## RBL15 (Rhomboid-like protein 15), Arabidopsis thaliana [Q8LB17]

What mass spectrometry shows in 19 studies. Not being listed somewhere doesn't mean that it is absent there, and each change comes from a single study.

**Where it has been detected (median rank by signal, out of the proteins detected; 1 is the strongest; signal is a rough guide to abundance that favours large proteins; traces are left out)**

- seed; #2600 of 7800 (1 study)
- seedling; #2100 of 5000 (5 studies, 1000 to 3800)
- leaf epidermis; #2100 of 3700 (1 study)
- dry seed; #1900 of 2800 (1 study)
- cultured cells; #2600 of 4700 (2 studies, 1600 to 3700)
- root; #4100 of 7600 (3 studies, 2800 to 4500)
- whole plant; #5200 of 10000 (1 study)

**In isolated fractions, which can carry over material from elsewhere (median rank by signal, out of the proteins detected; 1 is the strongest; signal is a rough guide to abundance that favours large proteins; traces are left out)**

- cultured cells, clathrin-coated vesicles; #110 of 3400 (1 study)
- seed, monosomes; #420 of 6300 (1 study)
- seed, polysomes; #560 of 5300 (1 study)
- root, plasma membrane; #1300 of 4800 (1 study)

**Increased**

- pNHP2 line vs wild type, in leaves of 28-day-old Arabidopsis thaliana plants: 1.8-fold (n=3)
- Cvi-0 vs Col-0, imbibed seeds, monosomal fraction, in seeds of Arabidopsis thaliana accession Cvi-0 vs seeds of Arabidopsis thaliana accession Col-0: 1.9-fold (n=3)
- nitrogen starvation vs control with nitrogen, in Arabidopsis thaliana Col-0 plants: 2.4-fold (n=4)

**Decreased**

- 48 h white light vs 0 h (etiolated), in whole seedlings of Arabidopsis thaliana Col-0 grown 3 days in the dark: 1.9-fold (n=3)
- 72 h white light vs 0 h (etiolated), in whole seedlings of Arabidopsis thaliana Col-0 grown 3 days in the dark: 2-fold (n=3)
- 96 h white light vs 0 h (etiolated), in whole seedlings of Arabidopsis thaliana Col-0 grown 3 days in the dark: 1.9-fold (n=3)
- carbon starvation vs control with carbon, in Arabidopsis thaliana Col-0 plants: 1.9-fold (n=4)
- carbon starvation vs control with carbon, in atg5 knockout, in Arabidopsis thaliana plants: 1.7-fold (n=4)
- carbon starvation vs control with carbon, in atg7 knockout, in Arabidopsis thaliana plants: 2.2-fold (n=4)